**Mitochondrial scaffolding protein 1 (mics-1), Caenorhabditis elegans [Q22638]**

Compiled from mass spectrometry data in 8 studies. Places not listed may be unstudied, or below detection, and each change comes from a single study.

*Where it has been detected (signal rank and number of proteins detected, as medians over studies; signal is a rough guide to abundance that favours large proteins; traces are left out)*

• whole animal [no. 3100 of 6000 (1 study)]
• whole organism [no. 2900 of 5300 (1 study)]
• whole body [no. 3300 of 5200 (5 studies, 2300 to 3600)]
• L4 larva [no. 3500 of 6000 (1 study)]

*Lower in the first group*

• whole L1 larvae of Caenorhabditis elegans (wild type N2); UV-B (60 mJ/cm2, 6 h) vs mock treatment: 1.6x (n=5)
• whole L1 larvae of Caenorhabditis elegans lin-52(n771) mutants; UV-B (60 mJ/cm2, 6 h) vs mock treatment: 2x (n=5)